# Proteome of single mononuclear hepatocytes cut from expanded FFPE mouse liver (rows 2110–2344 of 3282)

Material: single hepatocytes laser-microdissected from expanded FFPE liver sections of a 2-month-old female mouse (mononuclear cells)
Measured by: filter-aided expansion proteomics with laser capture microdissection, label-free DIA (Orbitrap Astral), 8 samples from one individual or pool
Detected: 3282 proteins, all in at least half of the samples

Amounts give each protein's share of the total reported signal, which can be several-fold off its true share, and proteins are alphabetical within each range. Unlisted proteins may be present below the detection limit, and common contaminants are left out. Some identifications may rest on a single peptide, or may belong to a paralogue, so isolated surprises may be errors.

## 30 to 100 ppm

| gene | protein name |
| --- | --- |
| Abcb4 | Phosphatidylcholine translocator ABCB4 |
| Abcf3 | ATP-binding cassette sub-family F member 3 |
| Abhd12 | Lysophosphatidylserine lipase ABHD12 |
| Abhd3 | Phospholipase ABHD3 |
| Acot1 | Acyl-coenzyme A thioesterase 1 |
| Adprs | ADP-ribosylhydrolase ARH3 |
| Agmo | Alkylglycerol monooxygenase |
| Ago1 | Protein argonaute-1 |
| Ago2 | Protein argonaute-2 |
| Akr1c18 | Aldo-keto reductase family 1 member C18 |
| Aloxe3 | Hydroperoxide isomerase ALOXE3 |
| Amy1 | Alpha-amylase 1 |
| Ank3 | Ankyrin-3 |
| Aqr | RNA helicase aquarius |
| Ascc3 | Activating signal cointegrator 1 complex subunit 3 |
| Atp5mc2 | ATP synthase F(0) complex subunit C2, mitochondrial |
| Atp6v0a1 | V-type proton ATPase 116 kDa subunit a 1 |
| B2m | Beta-2-microglobulin |
| Bola1 | BolA-like protein 1 |
| Bri3bp | BRI3-binding protein |
| C8b | Complement component C8 beta chain |
| Ca2 | Carbonic anhydrase 2 |
| Casp6 | Caspase-6 |
| Ccar1 | Cell division cycle and apoptosis regulator protein 1 |
| Ccdc22 | Coiled-coil domain-containing protein 22 |
| Cdipt | CDP-diacylglycerol--inositol 3-phosphatidyltransferase |
| Cdkn2aip | CDKN2A-interacting protein |
| Cds2 | Phosphatidate cytidylyltransferase 2 |
| Cfap157 | Cilia- and flagella-associated protein 157 |
| Chkb | Choline/ethanolamine kinase |
| Chmp3 | Charged multivesicular body protein 3 |
| Chordc1 | Cysteine and histidine-rich domain-containing protein 1 |
| Chp1 | Calcineurin B homologous protein 1 |
| Clmn | Calmin |
| Clpb | Mitochondrial disaggregase |
| Clptm1l | Lipid scramblase CLPTM1L |
| Clu | Clusterin |
| Cnih4 | Protein cornichon homolog 4 |
| Coa3 | Cytochrome c oxidase assembly factor 3 homolog, mitochondrial |
| Colgalt1 | Procollagen galactosyltransferase 1 |
| Coro7 | Coronin-7 |
| Cpe | Carboxypeptidase E |
| Cpsf1 | Cleavage and polyadenylation specificity factor subunit 1 |
| Cpsf3 | Cleavage and polyadenylation specificity factor subunit 3 |
| Csnk2b | Casein kinase II subunit beta |
| Cstf3 | Cleavage stimulation factor subunit 3 |
| Cyfip1 | Cytoplasmic FMR1-interacting protein 1 |
| Czib | CXXC motif containing zinc binding protein |
| Dcakd | Dephospho-CoA kinase domain-containing protein |
| Dctn1 | Dynactin subunit 1 |
| Ddx42 | ATP-dependent RNA helicase DDX42 |
| Dhx30 | ATP-dependent RNA helicase DHX30 |
| Dio1 | Type I iodothyronine deiodinase |
| Dnajc19 | Mitochondrial import inner membrane translocase subunit TIM14 |
| Dnajc8 | DnaJ homolog subfamily C member 8 |
| Eea1 | Early endosome antigen 1 |
| Ehd1 | EH domain-containing protein 1 |
| Eif1 | Eukaryotic translation initiation factor 1 |
| Elfn1 | Protein ELFN1 |
| Elp1 | Elongator complex protein 1 |
| Elp3 | Elongator complex protein 3 |
| Emc3 | ER membrane protein complex subunit 3 |
| Eml2 | Echinoderm microtubule-associated protein-like 2 |
| Eml4 | Echinoderm microtubule-associated protein-like 4 |
| Erc1 | ELKS/Rab6-interacting/CAST family member 1 |
| Erlin1 | Erlin-1 |
| Evpl | Envoplakin |
| Exosc7 | Exosome complex exonuclease RRP42 |
| F11r | Junctional adhesion molecule A |
| Faf1 | FAS-associated factor 1 |
| Fhip2a | FHF complex subunit HOOK interacting protein 2A |
| Fndc3a | Fibronectin type-III domain-containing protein 3A |
| Fuom | Fucose mutarotase |
| Gfm2 | Ribosome-releasing factor 2, mitochondrial |
| Gfpt1 | Glutamine--fructose-6-phosphate aminotransferase [isomerizing] 1 |
| Gmpr2 | GMP reductase 2 |
| Habp4 | Intracellular hyaluronan-binding protein 4 |
| Hbs1l | HBS1-like protein |
| Helz2 | 3'-5' exoribonuclease HELZ2 |
| Hint3 | Adenosine 5'-monophosphoramidase HINT3 |
| Hmox2 | Heme oxygenase 2 |
| Idnk | Probable gluconokinase |
| Ifih1 | Interferon-induced helicase C domain-containing protein 1 |
| Igf2bp3 | Insulin-like growth factor 2 mRNA-binding protein 3 |
| Ipo4 | Importin-4 |
| Ipo5 | Importin-5 |
| Itgb1 | Integrin beta-1 |
| Itpr2 | Inositol 1,4,5-trisphosphate-gated calcium channel ITPR2 |
| Kif1a | Kinesin-like protein KIF1A |
| Klhdc4 | Kelch domain-containing protein 4 |
| Larp7 | La-related protein 7 |
| Las1l | Ribosomal biogenesis protein LAS1L |
| Lclat1 | Lysocardiolipin acyltransferase 1 |
| Lgals8 | Galectin-8 |
| Lipa | Lysosomal acid lipase/cholesteryl ester hydrolase |
| Lpgat1 | Acyl-CoA:lysophosphatidylglycerol acyltransferase 1 |
| Lrpap1 | Alpha-2-macroglobulin receptor-associated protein |
| Lsm12 | Protein LSM12 |
| Lss | Lanosterol synthase |
| Man2b1 | Lysosomal alpha-mannosidase |
| Metap1 | Methionine aminopeptidase 1 |
| Mfn2 | Mitofusin-2 |
| Mlxipl | Carbohydrate-responsive element-binding protein |
| Mocs1 | Molybdenum cofactor biosynthesis protein 1 |
| Mospd2 | Motile sperm domain-containing protein 2 |
| Mrc1 | Macrophage mannose receptor 1 |
| Mrpl28 | Large ribosomal subunit protein bL28m |
| Mrpl44 | Large ribosomal subunit protein mL44 |
| Mrpl45 | Large ribosomal subunit protein mL45 |
| Mrpl46 | Large ribosomal subunit protein mL46 |
| Mrpl53 | Large ribosomal subunit protein mL53 |
| Mrps16 | Small ribosomal subunit protein bS16m |
| Mrps17 | Small ribosomal subunit protein uS17m |
| Mrps34 | Small ribosomal subunit protein mS34 |
| Mtif2 | Translation initiation factor IF-2, mitochondrial |
| Mtm1 | Myotubularin |
| Mtx1 | Metaxin-1 |
| Myh11 | Myosin-11 |
| Myo18a | Unconventional myosin-XVIIIa |
| Nanp | N-acylneuraminate-9-phosphatase |
| Ndufaf1 | Complex I intermediate-associated protein 30, mitochondrial |
| Nek7 | Serine/threonine-protein kinase Nek7 |
| Nmnat1 | Nicotinamide/nicotinic acid mononucleotide adenylyltransferase 1 |
| Nop10 | H/ACA ribonucleoprotein complex subunit 3 |
| Npc1l1 | NPC1-like intracellular cholesterol transporter 1 |
| Nploc4 | Nuclear protein localization protein 4 homolog |
| Nudcd1 | NudC domain-containing protein 1 |
| Nudt2 | Bis(5'-nucleosyl)-tetraphosphatase [asymmetrical] |
| Nudt8 | Mitochondrial coenzyme A diphosphatase NUDT8 |
| Numa1 | Nuclear mitotic apparatus protein 1 |
| Numb | Protein numb homolog |
| Ociad2 | OCIA domain-containing protein 2 |
| Odr4 | Protein odr-4 homolog |
| Ogt | UDP-N-acetylglucosamine--peptide N-acetylglucosaminyltransferase 110 kDa subunit |
| Ormdl2 | ORM1-like protein 2 |
| Osbpl9 | Oxysterol-binding protein-related protein 9 |
| Pacsin3 | Protein kinase C and casein kinase II substrate protein 3 |
| Paip1 | Polyadenylate-binding protein-interacting protein 1 |
| Pank1 | Pantothenate kinase 1 |
| Pex11g | Peroxisomal membrane protein 11C |
| Pex16 | Peroxisomal membrane protein PEX16 |
| Phf5a | PHD finger-like domain-containing protein 5A |
| Phkb | Phosphorylase b kinase regulatory subunit beta |
| Phlda1 | Pleckstrin homology-like domain family A member 1 |
| Pigk | GPI-anchor transamidase |
| Pigs | GPI-anchor transamidase component PIGS |
| Pik3ap1 | Phosphoinositide 3-kinase adapter protein 1 |
| Pisd | Phosphatidylserine decarboxylase proenzyme, mitochondrial |
| Pkp3 | Plakophilin-3 |
| Plbd2 | Putative phospholipase B-like 2 |
| Plin3 | Perilipin-3 |
| Pnkp | Bifunctional polynucleotide phosphatase/kinase |
| Pnn | Pinin |
| Pon3 | Serum paraoxonase/lactonase 3 |
| Ppp2r5e | Serine/threonine-protein phosphatase 2A 56 kDa regulatory subunit epsilon isoform |
| Prpf6 | Pre-mRNA-processing factor 6 |
| Prpsap2 | Phosphoribosyl pyrophosphate synthase-associated protein 2 |
| Prxl2b | Prostamide/prostaglandin F synthase |
| Psmb9 | Proteasome subunit beta type-9 |
| Psmf1 | Proteasome inhibitor PI31 subunit |
| Psmg2 | Proteasome assembly chaperone 2 |
| Psph | Phosphoserine phosphatase |
| Ptbp2 | Polypyrimidine tract-binding protein 2 |
| Ptcd3 | Small ribosomal subunit protein mS39 |
| Ptrh2 | Peptidyl-tRNA hydrolase 2, mitochondrial |
| Rab9a | Ras-related protein Rab-9A |
| Rabggtb | Geranylgeranyl transferase type-2 subunit beta |
| Rala | Ras-related protein Ral-A |
| Ramac | RNA guanine-N7 methyltransferase activating subunit |
| Ranbp10 | Ran-binding protein 10 |
| Ranbp3 | Ran-binding protein 3 |
| Rap2b | Ras-related protein Rap-2b |
| Rbm10 | RNA-binding protein 10 |
| Rbm25 | RNA-binding protein 25 |
| Rbm8a | RNA-binding protein 8A |
| Rdh10 | Retinol dehydrogenase 10 |
| Rexo2 | Oligoribonuclease, mitochondrial |
| Rin1 | Ras and Rab interactor 1 |
| Rock1 | Rho-associated protein kinase 1 |
| Rprd1b | Regulation of nuclear pre-mRNA domain-containing protein 1B |
| Rtn3 | Reticulon-3 |
| Rtn4ip1 | NAD(P)H oxidoreductase RTN4IP1, mitochondrial |
| Rwdd1 | RWD domain-containing protein 1 |
| Rxra | Retinoic acid receptor RXR-alpha |
| Scd1 | Acyl-CoA desaturase 1 |
| Sec23ip | SEC23-interacting protein |
| Sec62 | Translocation protein SEC62 |
| Serpinb6 | Serpin B6 |
| Shtn1 | Shootin-1 |
| Sirt5 | NAD-dependent protein deacylase sirtuin-5, mitochondrial |
| Slc25a44 | Solute carrier family 25 member 44 |
| Slc33a1 | Acetyl-coenzyme A transporter 1 |
| Slc35b1 | Solute carrier family 35 member B1 |
| Slmap | Sarcolemmal membrane-associated protein |
| Sltm | SAFB-like transcription modulator |
| Smarca5 | SWI/SNF-related matrix-associated actin-dependent regulator of chromatin subfamily A member 5 |
| Smu1 | WD40 repeat-containing protein SMU1 |
| Stau1 | Double-stranded RNA-binding protein Staufen homolog 1 |
| Stk38 | Serine/threonine-protein kinase 38 |
| Sugt1 | Protein SGT1 homolog |
| Supt5h | Transcription elongation factor SPT5 |
| Tanc2 | Protein TANC2 |
| Taok3 | Serine/threonine-protein kinase TAO3 |
| Tex264 | Testis-expressed protein 264 homolog |
| Thoc2 | THO complex subunit 2 |
| Timm10 | Mitochondrial import inner membrane translocase subunit Tim10 |
| Timm23 | Mitochondrial import inner membrane translocase subunit Tim23 |
| Timmdc1 | Complex I assembly factor TIMMDC1, mitochondrial |
| Tmbim6 | Bax inhibitor 1 |
| Tmod3 | Tropomodulin-3 |
| Tor1aip1 | Torsin-1A-interacting protein 1 |
| Tor1aip2 | Torsin-1A-interacting protein 2 |
| Tpm4 | Tropomyosin alpha-4 chain |
| Trim14 | Tripartite motif-containing protein 14 |
| Tstd3 | Thiosulfate sulfurtransferase/rhodanese-like domain-containing protein 3 |
| Ttn | Titin |
| Tuft1 | Tuftelin |
| Tut7 | Terminal uridylyltransferase 7 |
| Uap1 | UDP-N-acetylhexosamine pyrophosphorylase |
| Uba2 | SUMO-activating enzyme subunit 2 |
| Uba3 | NEDD8-activating enzyme E1 catalytic subunit |
| Uba5 | Ubiquitin-like modifier-activating enzyme 5 |
| Ubap2l | Ubiquitin-associated protein 2-like |
| Ube4a | Ubiquitin conjugation factor E4 A |
| Ubfd1 | Ubiquitin domain-containing protein UBFD1 |
| Ubtf | Nucleolar transcription factor 1 |
| Vars2 | Valine--tRNA ligase, mitochondrial |
| Vkorc1l1 | Vitamin K epoxide reductase complex subunit 1-like protein 1 |
| Vps35l | VPS35 endosomal protein-sorting factor-like |
| Wdr77 | Methylosome protein WDR77 |
| Xpnpep1 | Xaa-Pro aminopeptidase 1 |
| Xrcc6 | X-ray repair cross-complementing protein 6 |
| Zc3h15 | Zinc finger CCCH domain-containing protein 15 |
| Zpr1 | Zinc finger protein ZPR1 |
| Zranb2 | Zinc finger Ran-binding domain-containing protein 2 |